Title: Inositol 1,4,5-trisphosphate receptor-interacting protein-like 2 (Itpripl2), Mus musculus

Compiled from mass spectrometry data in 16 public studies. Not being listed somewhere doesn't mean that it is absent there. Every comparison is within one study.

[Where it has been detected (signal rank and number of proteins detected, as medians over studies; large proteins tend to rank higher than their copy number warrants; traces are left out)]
• fetal liver HSPCs [rank 2100 of 3300 (1 study)]
• embryonic fibroblasts [rank 4000 of 8800 (3 studies, 2800 to 4600)]
• NIH-3T3 cells [rank 4200 of 6800 (1 study)]
• C2C12 cells [rank 4400 of 7200 (1 study)]
• liver sinusoidal endothelial cells [rank 4300 of 6500 (1 study)]
• pancreatic cancer cells [rank 4500 of 7100 (1 study)]
• Hepa 1-6 cells [rank 5000 of 7800 (1 study)]
• IMG microglial cells [rank 5200 of 8100 (1 study)]

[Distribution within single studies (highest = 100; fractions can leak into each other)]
• fractions of 4T1 cells: 2800 g pellet 100, small extracellular vesicles 52, blebbisomes 35, motile vesicles 29, down to large extracellular vesicles 11

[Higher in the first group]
• Compound 27 Elovl1 inhibitor (7 days) vs vehicle [membrane fraction of bone marrow cells from INR leukemic mice co-cultured with bone marrow endothelial cells]: 2.4-fold (n=3)
• Elp3 knockout vs control, both DMSO [mouse EPP2 pancreatic cancer cells with doxycycline-induced Cas9]: 1.8-fold (n=5)
• Elp3 knockout vs control, both with 50 nM rapamycin [mouse EPP2 pancreatic cancer cells with doxycycline-induced Cas9]: 1.9-fold (n=5)
• 50 nM rapamycin (40 h) vs DMSO in Ctu1 knockout cells [mouse EPP2 pancreatic cancer cells with doxycycline-induced Cas9]: 1.8-fold (n=5)
• 50 nM rapamycin (40 h) vs DMSO in Elp3 knockout cells [mouse EPP2 pancreatic cancer cells with doxycycline-induced Cas9]: 1.8-fold (n=5)
• 6-AN/Cys@ZIF-8 (24 h) vs untreated [mouse Hepa1-6 hepatoma cells]: 2-fold (n=4)
• LPS vs untreated, in ROSA control knockout cells [RAW264.7-Dox-Cas9 mouse macrophage cells with Cas9 induced by doxycycline]: 2.9-fold (n=3)

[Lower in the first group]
• DSS colitis day 10 vs healthy [decellularized extracellular matrix of colon from mice]: 2.7-fold (n=5)
• day 3 vs day 0 of reprogramming, CYLD-deficient [mouse embryonic fibroblasts and early iPSC colonies during reprogramming with Yamanaka factors]: 1.8-fold (n=3)